== asp-4 – Aspartic protease 4 in Caenorhabditis elegans ==

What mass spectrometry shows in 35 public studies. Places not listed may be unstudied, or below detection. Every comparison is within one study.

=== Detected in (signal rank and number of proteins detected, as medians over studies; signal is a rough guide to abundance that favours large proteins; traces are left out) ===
dauer larva | #170 of 3100 (1 study)
whole animal | #370 of 4300 (5 studies, 260 to 820)
whole organism | #420 of 4100 (6 studies, 230 to 840)
larva | #440 of 3300 (1 study)
whole body | #570 of 4900 (10 studies, middle half 440 to 910)
embryo | #370 of 1900 (1 study)
germline | #240 of 720 (1 study)
intestine | #420 of 2100 (1 study)
L4 larva | #660 of 3800 (2 studies, 530 to 790)
adult worm | #490 of 2100 (1 study)
young adult | #780 of 4900 (3 studies, 350 to 900)
whole worm | #460 of 1400 (1 study)
gonad | #840 of 2500 (1 study)
gravid adult | #1300 of 3400 (1 study)

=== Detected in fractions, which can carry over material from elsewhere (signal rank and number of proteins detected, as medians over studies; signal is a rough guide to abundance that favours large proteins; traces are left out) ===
L4 larva, mitochondria | #240 of 5900 (1 study)
whole-animal lysate, soluble fraction | #280 of 4000 (1 study)
whole-animal lysate, insoluble fraction | #330 of 2700 (1 study)
whole animal, polysomes | #540 of 2900 (1 study)
whole animal, insoluble fraction | #1100 of 3900 (1 study)

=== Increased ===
adult day 10 vs adult day 1, in single whole adult Caenorhabditis elegans worms: 7.6x (n=10)
adult day 5 vs adult day 1, in single whole adult Caenorhabditis elegans worms: 7.7x (n=11)
day 6 vs day 0, wild type, in insoluble protein aggregates from Caenorhabditis elegans: 3.6x (n=3)
day 5 vs day 1 of adulthood, wild type, in whole adult C. elegans worms: 2.5x (n=4)
day 15 vs day 1 of adulthood, wild type, in whole adult C. elegans worms: 4.1x (n=4)
adult day 12 vs adult day 2, both control RNAi, in whole adult Caenorhabditis elegans worms fed E. coli HT115: 6.5x (n=5)
rpn-6 RNAi vs empty vector RNAi, in whole day 5 adult Caenorhabditis elegans worms: 2x (n=3)

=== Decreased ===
L3 larvae (exiting dauer) vs dauer larvae, in whole daf-2(e1370) mutant Caenorhabditis elegans larvae: 2.8x (n=3)
tif-1A RNAi vs control RNAi at adult day 12, in whole adult Caenorhabditis elegans worms fed E. coli HT115: 2.4x (n=5)

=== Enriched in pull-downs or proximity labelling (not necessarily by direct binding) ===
GFP-SNA-1 anti-GFP pull-down vs control beads, in immunoprecipitates from embryonic extract of Caenorhabditis elegans expressing GFP-tagged SNA-1: 26x (n=3)
GFP-SNA-1 anti-GFP pull-down vs control beads, both from RNase A/T1-treated extract, in immunoprecipitates from RNase A/T1-treated embryonic extract of Caenorhabditis elegans expressing GFP-tagged SNA-1: quantified only in SNA-1 pull-down (n=2)
GCN-1 pull-down vs N2 control, in GFP-Trap pull-downs from Caenorhabditis elegans: 2.3x (n=3)

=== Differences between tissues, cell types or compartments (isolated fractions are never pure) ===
gonad vs intestine, single-worm tissue, in Caenorhabditis elegans: 3.8x lower (n=6)
gonad vs intestine, tissue pooled from five worms, in Caenorhabditis elegans: 3.9x lower (n=4)
gonad vs intestine, in Caenorhabditis elegans: 6.7x lower (n=3)